## Cpz (Carboxypeptidase Z) in Mus musculus

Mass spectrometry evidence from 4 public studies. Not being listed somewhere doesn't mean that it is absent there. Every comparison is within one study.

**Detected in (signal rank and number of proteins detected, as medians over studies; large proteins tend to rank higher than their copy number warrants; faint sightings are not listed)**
- lung fibroblasts	no. 1500 of 7100 (1 study)
- skin fibroblasts	no. 3400 of 5400 (1 study)
- podocytes	no. 4500 of 7400 (1 study)

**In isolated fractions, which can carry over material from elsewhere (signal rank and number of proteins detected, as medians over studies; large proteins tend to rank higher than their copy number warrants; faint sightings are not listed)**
- dermal fibroblasts, extracellular matrix	no. 12 of 250 (1 study)